**akr1b1, Aldo-keto reductase family 1, member B1 (aldose reductase), Xenopus tropicalis**

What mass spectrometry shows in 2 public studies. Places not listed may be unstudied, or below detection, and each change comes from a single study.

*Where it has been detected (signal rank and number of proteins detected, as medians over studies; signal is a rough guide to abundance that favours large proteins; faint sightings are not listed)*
- toe tip; no. 490 of 2300 (1 study)
- embryo; no. 490 of 1900 (1 study)
- toe tip with claw; no. 620 of 2100 (1 study)
- back skin; no. 730 of 2100 (1 study)

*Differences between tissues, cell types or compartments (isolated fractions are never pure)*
- clawless outer toe tips vs back skin — Xenopus tropicalis — 1.8× higher (n=3)